# Zinc finger protein 593 (Znf593) in Cricetulus griseus

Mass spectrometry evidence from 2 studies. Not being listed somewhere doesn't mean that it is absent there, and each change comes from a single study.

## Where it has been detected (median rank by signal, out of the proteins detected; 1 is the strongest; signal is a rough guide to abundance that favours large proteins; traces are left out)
CHO-K1GS cells: rank 1600 of 4700 (1 study)
CHO-K1 cells: rank 1800 of 5000 (2 studies)

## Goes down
stationary phase (168 h) vs exponential growth phase (96 h) [non-antibody-producing CHO-K1GS cells grown in shake-flask culture]: 2.7x (n=4)